Smyd4, SET and MYND domain containing 4 (Predicted) in Rattus norvegicus

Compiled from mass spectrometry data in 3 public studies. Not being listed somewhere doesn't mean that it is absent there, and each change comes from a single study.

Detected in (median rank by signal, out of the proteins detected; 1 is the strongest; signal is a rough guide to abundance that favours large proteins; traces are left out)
spermatocytes: no. 2000 of 4300 (1 study)
cultured neuronal cells: no. 2600 of 6300 (1 study)
spermatids: no. 2200 of 4200 (1 study)
heart primordium: no. 3900 of 7200 (1 study)
primitive heart tube: no. 4300 of 7100 (1 study)